## DG 42:8

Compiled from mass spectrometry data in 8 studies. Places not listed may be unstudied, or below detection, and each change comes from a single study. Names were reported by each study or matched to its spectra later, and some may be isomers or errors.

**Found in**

• liver (Mus musculus) | 2 studies
• blood plasma (Homo sapiens) | 1 study
• Huh7 cells (Homo sapiens) | 1 study
• Huh-7 Lok cells (Homo sapiens) | 1 study
• epididymal adipose tissue (Mus musculus) | 1 study
• kidney (Mus musculus) | 1 study
• heart (Mus musculus) | 1 study
• inguinal adipose tissue (Mus musculus) | 1 study
• perigonadal adipose tissue (Mus musculus) | 1 study
• blood plasma (Rattus norvegicus) | 1 study

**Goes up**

• high fat diet vs control diet, in CHCHD10 S55L heterozygous mice — heart of 75-day-old mice — 2.1-fold (n=8)

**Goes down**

• CHCHD10 S55L mutant vs wild type, both on control diet — heart of 75-day-old mice — 4-fold (n=8)
• aged (112 weeks) vs young (8 weeks) — liver of male C57BL/6J mice — 1.8-fold (n=5)